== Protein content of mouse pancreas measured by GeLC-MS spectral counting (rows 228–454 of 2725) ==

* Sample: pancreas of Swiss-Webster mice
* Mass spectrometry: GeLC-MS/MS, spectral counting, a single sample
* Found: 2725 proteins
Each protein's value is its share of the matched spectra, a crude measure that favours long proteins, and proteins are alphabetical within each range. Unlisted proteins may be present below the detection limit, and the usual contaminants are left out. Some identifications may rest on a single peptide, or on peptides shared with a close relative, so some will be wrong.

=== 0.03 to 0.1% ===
{"Symbol": "1300001I01Rik", "Protein name": "hypothetical protein LOC74148"}
{"Symbol": "1300010F03Rik", "Protein name": "Uncharacterized protein KIAA0564 homolog"}
{"Symbol": "1810074P20Rik", "Protein name": "UPF0555 protein KIAA0776"}
{"Symbol": "Abce1", "Protein name": "ATP-binding cassette sub-family E member 1"}
{"Symbol": "Abcf1", "Protein name": "ATP-binding cassette sub-family F member 1"}
{"Symbol": "Acaa2", "Protein name": "3-ketoacyl-CoA thiolase, mitochondrial"}
{"Symbol": "Acat1", "Protein name": "Acetyl-CoA acetyltransferase, mitochondrial"}
{"Symbol": "Aco1", "Protein name": "Cytoplasmic aconitate hydratase"}
{"Symbol": "Actn4", "Protein name": "Alpha-actinin-4"}
{"Symbol": "Adk", "Protein name": "Adenosine kinase"}
{"Symbol": "Aimp1", "Protein name": "Aminoacyl tRNA synthase complex-interacting multifunctional protein 1"}
{"Symbol": "Akap9", "Protein name": "A-kinase anchor protein 9"}
{"Symbol": "Aldh1a1", "Protein name": "Aldehyde dehydrogenase 1A1"}
{"Symbol": "Aldh1a7", "Protein name": "Aldehyde dehydrogenase, cytosolic 1"}
{"Symbol": "Aldh2", "Protein name": "Aldehyde dehydrogenase, mitochondrial"}
{"Symbol": "Aldh6a1", "Protein name": "Methylmalonate-semialdehyde/malonate-semialdehyde dehydrogenase [acylating], mitochondrial"}
{"Symbol": "Aldoa", "Protein name": "Fructose-bisphosphate aldolase A"}
{"Symbol": "Anxa2", "Protein name": "Annexin A2"}
{"Symbol": "Anxa5", "Protein name": "Annexin A5"}
{"Symbol": "Ap2b1", "Protein name": "AP-2 complex subunit beta"}
{"Symbol": "Ap3b1", "Protein name": "AP-3 complex subunit beta-1"}
{"Symbol": "Arf2", "Protein name": "ADP-ribosylation factor 2"}
{"Symbol": "Arfgef1", "Protein name": "Brefeldin A-inhibited guanine nucleotide-exchange protein 1"}
{"Symbol": "Arfgef2", "Protein name": "Brefeldin A-inhibited guanine nucleotide-exchange protein 2"}
{"Symbol": "Atp1a1", "Protein name": "Sodium/potassium-transporting ATPase subunit alpha-1"}
{"Symbol": "Atp1a3", "Protein name": "Sodium/potassium-transporting ATPase subunit alpha-3"}
{"Symbol": "Atp5f1", "Protein name": "ATP synthase subunit b, mitochondrial"}
{"Symbol": "Atp5h", "Protein name": "ATP synthase subunit d, mitochondrial"}
{"Symbol": "Bcat2", "Protein name": "Branched-chain-amino-acid aminotransferase, mitochondrial"}
{"Symbol": "Birc6", "Protein name": "Dual E2 ubiquitin-conjugating enzyme/E3 ubiquitin-protein ligase BIRC6"}
{"Symbol": "C230096C10Rik", "Protein name": "Uncharacterized protein KIAA0090"}
{"Symbol": "Canx", "Protein name": "Calnexin"}
{"Symbol": "Car3", "Protein name": "Carbonic anhydrase 3"}
{"Symbol": "Cars", "Protein name": "Cysteinyl-tRNA synthetase, cytoplasmic"}
{"Symbol": "Cct2", "Protein name": "T-complex protein 1 subunit beta"}
{"Symbol": "Chd4", "Protein name": "Chromodomain-helicase-DNA-binding protein 4"}
{"Symbol": "Ckap5", "Protein name": "Cytoskeleton-associated protein 5"}
{"Symbol": "Ckb", "Protein name": "Creatine kinase B-type"}
{"Symbol": "Cnot1", "Protein name": "CCR4-NOT transcription complex subunit 1"}
{"Symbol": "Cobll1", "Protein name": "Cordon-bleu protein-like 1"}
{"Symbol": "Cp", "Protein name": "Ceruloplasmin"}
{"Symbol": "Cpamd8", "Protein name": "Murinoglobulin-2"}
{"Symbol": "Cpd", "Protein name": "Carboxypeptidase D"}
{"Symbol": "Ctage5", "Protein name": "Cutaneous T-cell lymphoma-associated antigen 5 homolog"}
{"Symbol": "Ctnna1", "Protein name": "Catenin alpha-1"}
{"Symbol": "Ctnnb1", "Protein name": "Catenin beta-1"}
{"Symbol": "Ctnnd1", "Protein name": "Catenin delta-1"}
{"Symbol": "Ctrc", "Protein name": "Chymotrypsin-C"}
{"Symbol": "Ctsd", "Protein name": "Cathepsin D"}
{"Symbol": "Cycs", "Protein name": "Cytochrome c, somatic"}
{"Symbol": "Cyfip2", "Protein name": "Cytoplasmic FMR1-interacting protein 2"}
{"Symbol": "Dars", "Protein name": "Aspartyl-tRNA synthetase, cytoplasmic"}
{"Symbol": "Dbt", "Protein name": "Lipoamide acyltransferase component of branched-chain alpha-keto acid dehydrogenase complex, mitochondrial"}
{"Symbol": "Ddx1", "Protein name": "ATP-dependent RNA helicase DDX1"}
{"Symbol": "Ddx3y", "Protein name": "ATP-dependent RNA helicase DDX3Y"}
{"Symbol": "Dhx9", "Protein name": "ATP-dependent RNA helicase A"}
{"Symbol": "Dld", "Protein name": "Dihydrolipoyl dehydrogenase, mitochondrial"}
{"Symbol": "Dnajb11", "Protein name": "DnaJ homolog subfamily B member 11"}
{"Symbol": "Dnpep", "Protein name": "Aspartyl aminopeptidase"}
{"Symbol": "Dock1", "Protein name": "Dedicator of cytokinesis protein 1"}
{"Symbol": "Dpp3", "Protein name": "Dipeptidyl peptidase 3"}
{"Symbol": "Dstn", "Protein name": "Destrin"}
{"Symbol": "Edc4", "Protein name": "Enhancer of mRNA-decapping protein 4"}
{"Symbol": "Eef1b2", "Protein name": "Elongation factor 1-beta"}
{"Symbol": "Eef1d", "Protein name": "Elongation factor 1-delta"}
{"Symbol": "Eif2s2", "Protein name": "Eukaryotic translation initiation factor 2 subunit 2"}
{"Symbol": "Eif2s3x", "Protein name": "Eukaryotic translation initiation factor 2 subunit 3, X-linked"}
{"Symbol": "Eif3e", "Protein name": "Eukaryotic translation initiation factor 3 subunit E"}
{"Symbol": "Eif3l", "Protein name": "Eukaryotic translation initiation factor 3 subunit L"}
{"Symbol": "Eif4g3", "Protein name": "Eukaryotic translation initiation factor 4 gamma 3"}
{"Symbol": "Ero1lb", "Protein name": "ERO1-like protein beta"}
{"Symbol": "Erp27", "Protein name": "Endoplasmic reticulum resident protein 27"}
{"Symbol": "Erp44", "Protein name": "Endoplasmic reticulum resident protein 44"}
{"Symbol": "Esd", "Protein name": "S-formylglutathione hydrolase"}
{"Symbol": "Etf1", "Protein name": "Eukaryotic peptide chain release factor subunit 1"}
{"Symbol": "Etfb", "Protein name": "Electron transfer flavoprotein subunit beta"}
{"Symbol": "Fam120a", "Protein name": "Constitutive coactivator of PPAR-gamma-like protein 1"}
{"Symbol": "Fam62a", "Protein name": "Extended synaptotagmin-1"}
{"Symbol": "Fh1", "Protein name": "Fumarate hydratase, mitochondrial"}
{"Symbol": "Gamt", "Protein name": "Guanidinoacetate N-methyltransferase"}
{"Symbol": "Gart", "Protein name": "Trifunctional purine biosynthetic protein adenosine-3"}
{"Symbol": "Gcc2", "Protein name": "GRIP and coiled-coil domain-containing protein 2"}
{"Symbol": "Gemin5", "Protein name": "Gem-associated protein 5"}
{"Symbol": "Gfpt1", "Protein name": "Glutamine--fructose-6-phosphate aminotransferase [isomerizing] 1"}
{"Symbol": "Glud1", "Protein name": "Glutamate dehydrogenase 1, mitochondrial"}
{"Symbol": "Gm10321", "Protein name": "60S ribosomal protein L9"}
{"Symbol": "Gm4149", "Protein name": "Putative uncharacterized protein"}
{"Symbol": "Gm4892", "Protein name": "similar to QM protein"}
{"Symbol": "Gm5121", "Protein name": "similar to ribosomal protein S8 isoform 1"}
{"Symbol": "Gm6654", "Protein name": "similar to ribosomal protein S26"}
{"Symbol": "Gm7263", "Protein name": "similar to Rps15a protein"}
{"Symbol": "Gmppb", "Protein name": "Mannose-1-phosphate guanylyltransferase catalytic subunit beta"}
{"Symbol": "Golga2", "Protein name": "Golgin subfamily A member 2"}
{"Symbol": "Got2", "Protein name": "Aspartate aminotransferase, mitochondrial"}
{"Symbol": "Gspt1", "Protein name": "Eukaryotic peptide chain release factor GTP-binding subunit ERF3A"}
{"Symbol": "Gstp2", "Protein name": "Glutathione S-transferase P 2"}
{"Symbol": "Hadha", "Protein name": "Trifunctional enzyme subunit alpha, mitochondrial"}
{"Symbol": "Hint1", "Protein name": "Adenosine 5'-monophosphoramidase HINT1"}
{"Symbol": "Hnrnpa3", "Protein name": "Heterogeneous nuclear ribonucleoprotein A3"}
{"Symbol": "Hnrnpu", "Protein name": "Heterogeneous nuclear ribonucleoprotein U"}
{"Symbol": "Hpx", "Protein name": "Hemopexin"}
{"Symbol": "Hsd17b10", "Protein name": "3-hydroxyacyl-CoA dehydrogenase type-2"}
{"Symbol": "Htt", "Protein name": "Huntingtin"}
{"Symbol": "Idh1", "Protein name": "Isocitrate dehydrogenase [NADP] cytoplasmic"}
{"Symbol": "Ikbkap", "Protein name": "Elongator complex protein 1"}
{"Symbol": "Immt", "Protein name": "MICOS complex subunit Mic60"}
{"Symbol": "Ipo4", "Protein name": "Importin-4"}
{"Symbol": "Ipo7", "Protein name": "Importin-7"}
{"Symbol": "Itpr2", "Protein name": "Inositol 1,4,5-trisphosphate-gated calcium channel ITPR2"}
{"Symbol": "Kars", "Protein name": "lysyl-tRNA synthetase isoform 1"}
{"Symbol": "Kif5b", "Protein name": "Kinesin-1 heavy chain"}
{"Symbol": "Kpnb1", "Protein name": "Importin subunit beta-1"}
{"Symbol": "Krt19", "Protein name": "Keratin, type I cytoskeletal 19"}
{"Symbol": "Lap3", "Protein name": "Cytosol aminopeptidase"}
{"Symbol": "Lgals1", "Protein name": "Galectin-1"}
{"Symbol": "Lman1", "Protein name": "Protein ERGIC-53"}
{"Symbol": "LOC100039355", "Protein name": "Rps16 protein"}
{"Symbol": "LOC100043998", "Protein name": "similar to nuclear pore complex-associated intranuclear coiled-coil protein TPR"}
{"Symbol": "LOC100046344", "Protein name": "Nucleoside diphosphate kinase A"}
{"Symbol": "LOC100046995", "Protein name": "Bifunctional purine biosynthesis protein PURH"}
{"Symbol": "LOC100047429", "Protein name": "ATP synthase subunit O, mitochondrial"}
{"Symbol": "Lrpprc", "Protein name": "Leucine-rich PPR motif-containing protein, mitochondrial"}
{"Symbol": "Lrrc59", "Protein name": "Leucine-rich repeat-containing protein 59"}
{"Symbol": "Macf1", "Protein name": "Microtubule-actin cross-linking factor 1"}
{"Symbol": "Manf", "Protein name": "Mesencephalic astrocyte-derived neurotrophic factor"}
{"Symbol": "Mars", "Protein name": "Methionyl-tRNA synthetase, cytoplasmic"}
{"Symbol": "Matr3", "Protein name": "Matrin-3"}
{"Symbol": "Mdh2", "Protein name": "Malate dehydrogenase, mitochondrial"}
{"Symbol": "Mia3", "Protein name": "Transport and Golgi organization protein 1 homolog"}
{"Symbol": "Mlec", "Protein name": "Malectin"}
{"Symbol": "Mogs", "Protein name": "Mannosyl-oligosaccharide glucosidase"}
{"Symbol": "Mrc1", "Protein name": "Macrophage mannose receptor 1"}
{"Symbol": "Mug1", "Protein name": "Murinoglobulin-1"}
{"Symbol": "Myo18a", "Protein name": "Unconventional myosin-XVIIIa"}
{"Symbol": "Myo6", "Protein name": "Unconventional myosin-VI"}
{"Symbol": "Nans", "Protein name": "N-acetylneuraminate-9-phosphate synthase"}
{"Symbol": "Ndufs1", "Protein name": "NADH-ubiquinone oxidoreductase 75 kDa subunit, mitochondrial"}
{"Symbol": "Nedd4", "Protein name": "E3 ubiquitin-protein ligase NEDD4"}
{"Symbol": "Nes", "Protein name": "Nestin"}
{"Symbol": "Nrd1", "Protein name": "Nardilysin"}
{"Symbol": "Numa1", "Protein name": "Nuclear mitotic apparatus protein 1"}
{"Symbol": "Ogdh", "Protein name": "2-oxoglutarate dehydrogenase complex component E1"}
{"Symbol": "Ola1", "Protein name": "Obg-like ATPase 1"}
{"Symbol": "Pa2g4", "Protein name": "Proliferation-associated protein 2G4"}
{"Symbol": "Pabpc1", "Protein name": "Polyadenylate-binding protein 1"}
{"Symbol": "Padi2", "Protein name": "Protein-arginine deiminase type-2"}
{"Symbol": "Pah", "Protein name": "Phenylalanine-4-hydroxylase"}
{"Symbol": "Parp1", "Protein name": "Poly [ADP-ribose] polymerase 1"}
{"Symbol": "Pcbp1", "Protein name": "Poly(rC)-binding protein 1"}
{"Symbol": "Pcbp2", "Protein name": "Poly(rC)-binding protein 2"}
{"Symbol": "Pccb", "Protein name": "Propionyl-CoA carboxylase beta chain, mitochondrial"}
{"Symbol": "Pck2", "Protein name": "Phosphoenolpyruvate carboxykinase [GTP], mitochondrial"}
{"Symbol": "Pdxdc1", "Protein name": "Pyridoxal-dependent decarboxylase domain-containing protein 1"}
{"Symbol": "Pebp1", "Protein name": "Phosphatidylethanolamine-binding protein 1"}
{"Symbol": "Pfn1", "Protein name": "Profilin-1"}
{"Symbol": "Phb", "Protein name": "Prohibitin"}
{"Symbol": "Plec1", "Protein name": "Plectin-1"}
{"Symbol": "Pnliprp2", "Protein name": "Pancreatic lipase-related protein 2"}
{"Symbol": "Prdx2", "Protein name": "Peroxiredoxin-2"}
{"Symbol": "Prdx5", "Protein name": "Peroxiredoxin-5, mitochondrial"}
{"Symbol": "Prdx6", "Protein name": "Peroxiredoxin-6"}
{"Symbol": "Preb", "Protein name": "Guanine nucleotide-exchange factor SEC12"}
{"Symbol": "Prpf8", "Protein name": "Pre-mRNA-processing-splicing factor 8"}
{"Symbol": "Psat1", "Protein name": "Phosphoserine aminotransferase"}
{"Symbol": "Psmb2", "Protein name": "Proteasome subunit beta type-2"}
{"Symbol": "Psmd1", "Protein name": "26S proteasome non-ATPase regulatory subunit 1"}
{"Symbol": "Psmd2", "Protein name": "26S proteasome non-ATPase regulatory subunit 2"}
{"Symbol": "Psme4", "Protein name": "Proteasome activator complex subunit 4"}
{"Symbol": "Qars", "Protein name": "Putative uncharacterized protein"}
{"Symbol": "Rab3gap2", "Protein name": "Rab3 GTPase-activating protein non-catalytic subunit"}
{"Symbol": "Rab7", "Protein name": "Ras-related protein Rab-7a"}
{"Symbol": "Ranbp2", "Protein name": "E3 SUMO-protein ligase RanBP2"}
{"Symbol": "Rars", "Protein name": "Arginyl-tRNA synthetase, cytoplasmic"}
{"Symbol": "Rnase1", "Protein name": "Ribonuclease pancreatic"}
{"Symbol": "Rnf160", "Protein name": "RING finger protein 160"}
{"Symbol": "Rpl13a", "Protein name": "Large ribosomal subunit protein uL13"}
{"Symbol": "Rpl18", "Protein name": "Large ribosomal subunit protein eL18"}
{"Symbol": "Rpl18a", "Protein name": "Large ribosomal subunit protein eL20"}
{"Symbol": "Rpl7", "Protein name": "Large ribosomal subunit protein uL30"}
{"Symbol": "Rplp1", "Protein name": "Large ribosomal subunit protein P1"}
{"Symbol": "Rps10", "Protein name": "Small ribosomal subunit protein eS10"}
{"Symbol": "Rps11", "Protein name": "Small ribosomal subunit protein uS17"}
{"Symbol": "Rps19", "Protein name": "Small ribosomal subunit protein eS19"}
{"Symbol": "Sdf2l1", "Protein name": "Stromal cell-derived factor 2-like protein 1"}
{"Symbol": "Sdha", "Protein name": "Succinate dehydrogenase [ubiquinone] flavoprotein subunit, mitochondrial"}
{"Symbol": "Sec22b", "Protein name": "Vesicle-trafficking protein SEC22b"}
{"Symbol": "Sec23b", "Protein name": "Protein transport protein Sec23B"}
{"Symbol": "Sec23ip", "Protein name": "SEC23-interacting protein"}
{"Symbol": "Sec24a", "Protein name": "Protein transport protein Sec24A"}
{"Symbol": "Sec63", "Protein name": "Translocation protein SEC63 homolog"}
{"Symbol": "Sel1l", "Protein name": "Protein sel-1 homolog 1"}
{"Symbol": "Serpina1c", "Protein name": "Alpha-1-antitrypsin 1-3"}
{"Symbol": "Slc3a2", "Protein name": "Amino acid transporter heavy chain SLC3A2"}
{"Symbol": "Slk", "Protein name": "STE20-like serine/threonine-protein kinase"}
{"Symbol": "Snrnp200", "Protein name": "U5 small nuclear ribonucleoprotein 200 kDa helicase"}
{"Symbol": "Sord", "Protein name": "Sorbitol dehydrogenase"}
{"Symbol": "Spag9", "Protein name": "C-Jun-amino-terminal kinase-interacting protein 4"}
{"Symbol": "Srp68", "Protein name": "Signal recognition particle subunit SRP68"}
{"Symbol": "Srp72", "Protein name": "signal recognition particle 72"}
{"Symbol": "Srpr", "Protein name": "Signal recognition particle receptor subunit alpha"}
{"Symbol": "Srprb", "Protein name": "Signal recognition particle receptor subunit beta"}
{"Symbol": "Ssr4", "Protein name": "Translocon-associated protein subunit delta"}
{"Symbol": "Stt3b", "Protein name": "Dolichyl-diphosphooligosaccharide--protein glycosyltransferase subunit STT3B"}
{"Symbol": "Supt5h", "Protein name": "Transcription elongation factor SPT5"}
{"Symbol": "Syncrip", "Protein name": "Heterogeneous nuclear ribonucleoprotein Q"}
{"Symbol": "Taldo1", "Protein name": "Transaldolase"}
{"Symbol": "Thop1", "Protein name": "Thimet oligopeptidase"}
{"Symbol": "Tmem214", "Protein name": "Transmembrane protein 214"}
{"Symbol": "Tnks1bp1", "Protein name": "182 kDa tankyrase-1-binding protein"}
{"Symbol": "Tpi1", "Protein name": "Triosephosphate isomerase"}
{"Symbol": "Trim28", "Protein name": "Transcription intermediary factor 1-beta"}
{"Symbol": "Tuba1b", "Protein name": "Tubulin alpha-1B chain"}
{"Symbol": "Tubb4", "Protein name": "Tubulin beta-4 chain"}
{"Symbol": "Tubb5", "Protein name": "Tubulin beta-5 chain"}
{"Symbol": "Uba5", "Protein name": "Ubiquitin-like modifier-activating enzyme 5"}
{"Symbol": "Uba52", "Protein name": "Ubiquitin-ribosomal protein eL40 fusion protein"}
{"Symbol": "Ube2o", "Protein name": "(E3-independent) E2 ubiquitin-conjugating enzyme UBE2O"}
{"Symbol": "Uqcrc1", "Protein name": "Cytochrome b-c1 complex subunit 1, mitochondrial"}
{"Symbol": "Uqcrc2", "Protein name": "Cytochrome b-c1 complex subunit 2, mitochondrial"}
{"Symbol": "Usp24", "Protein name": "Ubiquitin carboxyl-terminal hydrolase 24"}
{"Symbol": "Usp5", "Protein name": "Ubiquitin carboxyl-terminal hydrolase 5"}
{"Symbol": "Utrn", "Protein name": "utrophin"}
{"Symbol": "Vps35", "Protein name": "Vacuolar protein sorting-associated protein 35"}
{"Symbol": "Wars", "Protein name": "Tryptophanyl-tRNA synthetase, cytoplasmic"}
{"Symbol": "Ywhae", "Protein name": "14-3-3 protein epsilon"}
{"Symbol": "Ywhaz", "Protein name": "14-3-3 protein zeta/delta"}
{"Symbol": "Zzef1", "Protein name": "Zinc finger ZZ-type and EF-hand domain-containing protein 1"}